**Tmem38a Trimeric intracellular cation channel type A, Rattus norvegicus**

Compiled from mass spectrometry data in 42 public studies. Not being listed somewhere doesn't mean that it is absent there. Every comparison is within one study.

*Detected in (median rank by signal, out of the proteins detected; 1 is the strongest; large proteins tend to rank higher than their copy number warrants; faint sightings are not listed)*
skeletal muscle: #310 of 2600 (2 studies, 170 to 450)
muscle: #270 of 1400 (1 study)
tibialis anterior muscle: #320 of 640 (1 study)
gastrocnemius muscle: #260 of 400 (1 study)
plantaris muscle: #550 of 1100 (1 study)
left ventricle: #1300 of 5400 (1 study)
left atrium: #1400 of 5600 (1 study)
heart: #1100 of 3100 (10 studies, middle half 800 to 1300)
right atrium: #1500 of 5700 (1 study)
cultured neuronal cells: #1800 of 6300 (1 study)
atrial cardiomyocytes: #1500 of 4400 (1 study)
nucleus accumbens: #1800 of 5900 (2 studies, 1500 to 2100)
heart left ventricle: #1400 of 3300 (4 studies, 680 to 2100)
right ventricle: #1400 of 3200 (2 studies, 690 to 2000)
heart ventricle: #1200 of 2100 (1 study)
cerebellum molecular layer: #2100 of 5100 (1 study)
cardiomyocytes: #2300 of 4700 (2 studies, 2100 to 2400)
brain: #2100 of 3900 (3 studies, 1700 to 2600)
cerebellar white matter: #2500 of 4900 (1 study)
hippocampus: #2900 of 5600 (5 studies, 2000 to 4300)
medial amygdala: #2700 of 4500 (1 study)
INS-1E cells: #4600 of 10000 (1 study)
spinal cord: #3500 of 5700 (2 studies, 2900 to 4100)

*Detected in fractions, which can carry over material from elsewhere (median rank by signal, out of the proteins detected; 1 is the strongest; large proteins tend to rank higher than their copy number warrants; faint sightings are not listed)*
INS-1E cells, membranes: #2400 of 9300 (1 study)

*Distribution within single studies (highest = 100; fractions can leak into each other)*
skeletal muscle 100, heart 20, brain 3
skeletal muscle 100
fractions of INS-1E cells: membranes 100, whole 40, nucleus 36

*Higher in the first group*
membrane-enriched fraction of rat L6 myoblast cell line differentiated into myotubes | 1 day of differentiation vs undifferentiated myoblasts | 2.3-fold (n=3)
membrane-enriched fraction of rat L6 myoblast cell line differentiated into myotubes | 3 days of differentiation vs undifferentiated myoblasts | 3.4-fold (n=3)
membrane-enriched fraction of rat L6 myoblast cell line differentiated into myotubes | 7-day myotubes vs undifferentiated myoblasts | 5.9-fold (n=3)

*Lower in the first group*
neonatal rat ventricular myocytes in culture | Tbx18 transduction vs GFP transduction | 1.3-fold (n=5)

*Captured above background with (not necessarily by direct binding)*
RFP-Trap pull-downs from neonatal rat ventricular myocytes | PDE2A2-mCherry pull-down vs mCherry alone | quantified only in PDE2A2 bait (n=3)

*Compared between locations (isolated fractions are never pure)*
Rattus norvegicus INS-1E cells | membrane fraction vs total lysate | 2.1-fold higher (n=3)
Rattus norvegicus | skeletal muscle vs liver, both fresh frozen | quantified only in muscle frozen (n=4)
Rattus norvegicus | skeletal muscle vs heart | 5.9-fold higher (n=8, technical repeats)
Rattus norvegicus | leg muscle vs kidney | quantified only in leg muscle (n=4)